Kelch-like protein 24 (Klhl24), Mus musculus

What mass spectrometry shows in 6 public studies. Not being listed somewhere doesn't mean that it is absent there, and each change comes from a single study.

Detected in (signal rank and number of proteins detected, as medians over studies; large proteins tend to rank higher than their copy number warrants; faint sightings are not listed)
- IMG microglial cells [rank 5000 of 8300 (1 study)]
- striatum [rank 5400 of 7800 (1 study)]

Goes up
- cytoplasmic fraction of livers from 3-month-old C57BL/6 mice; hepatocyte-specific Atg7 knockout vs control: 5.7-fold

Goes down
- EpCAM+ colonic epithelial cells sorted from distal colon of C57BL/6 mice; wild-type C. rodentium-attached cells (6 dpi) vs uninfected: 3.4-fold (n=3)
- EpCAM+ colonic epithelial cells sorted from distal colon of C57BL/6 mice; CRM12 C. rodentium-attached cells (6 dpi) vs uninfected: 3.4-fold (n=3)
- primary hepatocytes isolated from mouse liver, cultured; Lrrc58 siRNA A vs scramble siRNA: 1.4-fold (n=5)

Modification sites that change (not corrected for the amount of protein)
- S19 phosphorylation (Q8BRG6): cultured hippocampal neurons from mouse embryos (DIV21); high KCl (56 mM, 5 min) vs low KCl (5.6 mM, 5 min): 1.5-fold lower (n=4)